## E2F5 (Transcription factor E2F5) in Homo sapiens

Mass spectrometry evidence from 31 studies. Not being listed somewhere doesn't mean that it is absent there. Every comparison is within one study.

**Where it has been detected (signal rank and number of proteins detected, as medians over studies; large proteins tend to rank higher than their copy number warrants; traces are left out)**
* cancer cell lines; rank 3900 of 7300 (1 study)
* differentiated neural progenitor cells; rank 3600 of 5900 (1 study)
* iPSC-derived astrocytes (Homo sapiens with JC polyomavirus); rank 4200 of 7600 (1 study)
* embryoid bodies; rank 5200 of 9500 (1 study)
* HAP1 cells; rank 5000 of 8500 (2 studies, 4700 to 5300)
* RKO cells; rank 4600 of 7000 (1 study)
* GSC456 glioblastoma stem cells; rank 4700 of 7000 (1 study)
* GP2d cells; rank 4600 of 6700 (1 study)
* embryonic stem cells; rank 5500 of 9000 (1 study)
* HT-29 cells; rank 5800 of 9100 (3 studies, 3800 to 6000)
* induced pluripotent stem cells; rank 5300 of 7700 (3 studies, 3400 to 5500)
* JJN-3 cells; rank 5800 of 8400 (1 study)
* iPSC-derived cardiomyocytes; rank 6700 of 11000 (1 study)
* SK-MEL-28 cells; rank 7200 of 11000 (1 study)

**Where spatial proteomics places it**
* nucleus; NCI-H1568 cells, HEK293 cells
* cytosol, including cytoskeleton (UniProt gives nucleus); HCC827 cells, U251 cells

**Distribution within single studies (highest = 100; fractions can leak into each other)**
* large intestine cancer cell lines 100, autonomic ganglia cancer cell lines 90, stomach cancer cell lines 86, ovary cancer cell lines 84, down to thyroid cancer cells 22
* BT-549 cells 100, HCC1187 cells 78, MCF7 cells 60, HCC70 cells 52, down to SK-BR-3 cells 26
* CAL-51 cells 100, HCC1419 cells 82, HCC1143 cells 64, HCC38 cells 44, down to BT-20 cells 27
* HCC1599 cells 100, BT-549 cells 96, SUM185PE cells 86, HCC2157 cells 61, down to MDA-MB-231 cells 49
* induced pluripotent stem cells 100, HT-29 cells 79, RKO cells 55
* MN-60 cells 100, 697 cells 68, Jurkat cells 53, ALL-SIL cells 52, down to Kasumi-10 cells 6

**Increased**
* EBV infection (2 days) vs uninfected, in primary B cells isolated from human peripheral blood and cultured: 1.4× (n=3)
* erdafitinib-resistant vs parental, in human JMSU1 bladder cancer cells: quantified only in resistant (n=3)

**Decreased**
* gefitinib (48 h) vs untreated, both with control siRNA, in human A431 epidermoid carcinoma cells: 1.3× (n=3)
* cortical organoids (IDMA medium) vs undifferentiated iPSCs, in 10-week cortical organoids differentiated from human induced pluripotent stem cells vs human induced pluripotent stem cells (UCLiOO017-A-1 line): quantified only in iPSC (n=3)
* miR-34a vs negative control siRNA, in human HEK293T cells: 2× (n=5)
* abasic-modified miR-34a vs negative control siRNA, in human HEK293T cells: 1.9× (n=5)
* day 10 vs day 0 of neuronal differentiation, in H9 human embryonic stem cells differentiating into induced neurons by NGN2 induction: 1.6× (n=2)
* day 12 vs day 0 of neuronal differentiation, in H9 human embryonic stem cells differentiating into induced neurons by NGN2 induction: 1.9× (n=2)
* DOT1L inhibitor plus EZH2 inhibitor vs DMSO, in human OCI-Ly18 diffuse large B cell lymphoma cells: 1.5× (n=4)
* 5 uM brequinar (24 h) vs DMSO, in human PaTu-8902 pancreatic cancer cells: 1.3× (n=3)

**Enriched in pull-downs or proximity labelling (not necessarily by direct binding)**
* IQGAP3 promoter region 2 DNA pull-down vs control pull-down, in biotinylated DNA pull-downs from nuclear extracts of human glioblastoma stem cells: quantified only in promoter region 2 (n=2)

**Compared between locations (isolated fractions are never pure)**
* RKO cells vs iPSCs, in Homo sapiens: 1.8× lower (n=3)